Chlorocebus sabaeus OSBPL2 – Oxysterol-binding protein

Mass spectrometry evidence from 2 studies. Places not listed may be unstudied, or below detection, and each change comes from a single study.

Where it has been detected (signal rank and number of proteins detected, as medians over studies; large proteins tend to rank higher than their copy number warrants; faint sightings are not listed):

  Vero E6 cells (Chlorocebus sabaeus with Severe acute respiratory syndrome coronavirus 2) | #2800 of 6100 (1 study)
  COS-7 cells | #5000 of 7900 (1 study)

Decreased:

  SARS-CoV-2 infection (24 h) vs mock, in Vero E6 African green monkey kidney cells: 2× (n=3)